Streptomyces coelicolor pstB, Phosphate import ATP-binding protein PstB [Q9KZW2]

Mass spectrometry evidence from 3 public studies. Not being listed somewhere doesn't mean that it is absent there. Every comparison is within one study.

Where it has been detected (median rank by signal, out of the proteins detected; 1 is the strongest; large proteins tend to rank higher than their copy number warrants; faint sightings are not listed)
cultured cells: no. 200 of 1800 (3 studies, 200 to 950)

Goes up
41 h vs 29 h after inoculation (after vs before phosphate depletion) — mycelium of Streptomyces coelicolor M145 from batch fermentations — 22× (n=3)
65 h vs 33 h after inoculation (after vs before phosphate depletion) — mycelium of Streptomyces coelicolor M1152 from batch fermentations — 19× (n=3)
strain 2H1A vs wild type — Streptomyces coelicolor colonies grown on SFM agar — 1.5× (n=3)

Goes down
strain 2H1I vs wild type — Streptomyces coelicolor colonies grown on SFM agar — 4.8× (n=3)
strain 9H1A vs wild type — Streptomyces coelicolor colonies grown on SFM agar — 6.8× (n=3)